Title: Gluconacetobacter diazotrophicus Molybdopterin binding domain (GDI2180) [A9HL54]

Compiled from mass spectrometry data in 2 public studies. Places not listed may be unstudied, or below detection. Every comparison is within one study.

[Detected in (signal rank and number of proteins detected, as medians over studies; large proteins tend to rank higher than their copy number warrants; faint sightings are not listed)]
- cultured cells	no. 280 of 690 (1 study)

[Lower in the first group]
- Gluconacetobacter diazotrophicus PAL5 cells grown to exponential phase; 2.5 mM CoCl2 vs untreated: 1.6-fold (n=3)
- Gluconacetobacter diazotrophicus PAL5 cell cultures; 3.5 mM zinc chloride (12 h) vs untreated: 2.1-fold (n=3)